**Arabidopsis thaliana At4g25620 At4g25620**

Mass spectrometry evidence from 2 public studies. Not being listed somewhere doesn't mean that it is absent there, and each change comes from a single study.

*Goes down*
nitrogen starvation vs control with nitrogen [Arabidopsis thaliana Col-0 plants]: 4.1x (n=4)
nitrogen starvation vs control with nitrogen, in atg8 nine-gene mutant [Arabidopsis thaliana plants]: quantified only in atg8 control (n=4)

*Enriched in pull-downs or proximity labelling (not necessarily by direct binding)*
NRL5-miniTurbo pull-down vs promoter-only YFP-miniTurbo, both on control plates [miniTurbo proximity-labelling pull-downs from Arabidopsis thaliana seedlings]: 6.4x (n=6)